Was, WASP actin nucleation promoting factor, Rattus norvegicus [M0RBE8]

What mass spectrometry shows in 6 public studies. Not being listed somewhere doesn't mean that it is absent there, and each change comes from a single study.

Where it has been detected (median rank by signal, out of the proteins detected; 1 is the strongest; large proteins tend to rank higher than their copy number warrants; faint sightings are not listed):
- NR8383 cells — #1200 of 6000 (1 study)
- thymus — #1000 of 3800 (1 study)
- glomerulus — #1600 of 6200 (1 study)
- skeletal muscle — #1600 of 3400 (1 study)
- lung — #2900 of 7600 (2 studies, 2500 to 3200)

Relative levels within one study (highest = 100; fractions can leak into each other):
- skeletal muscle 100, lung 55, testis 22, kidney 14

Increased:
- hippocampus of 8.5-month-old male rats | NHE6 knockout vs wild type | 1.5× (n=7)

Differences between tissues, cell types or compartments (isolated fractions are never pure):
- Rattus norvegicus | lung vs kidney | 3.7× higher (n=4)
- Rattus norvegicus | leg muscle vs kidney | 7.1× higher (n=4)